Zea mays ZEAMMB73_Zm00001d016185, Peroxidase

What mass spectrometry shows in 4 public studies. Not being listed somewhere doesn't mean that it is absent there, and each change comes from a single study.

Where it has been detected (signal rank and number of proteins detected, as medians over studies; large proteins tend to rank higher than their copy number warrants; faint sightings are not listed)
root; no. 260 of 980 (2 studies, 120 to 410)
leaf; no. 580 of 1500 (1 study)

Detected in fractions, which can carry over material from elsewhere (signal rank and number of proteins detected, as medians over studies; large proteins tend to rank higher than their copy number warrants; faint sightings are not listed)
leaf, depleted of abundant proteins; no. 200 of 2100 (1 study)
root, soluble fraction; no. 200 of 1100 (1 study)

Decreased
leaves of popcorn maize seedlings of the osmotic-sensitive inbred line 1877-3 | PEG osmotic stress vs control in sensitive line | 5.7-fold (n=3)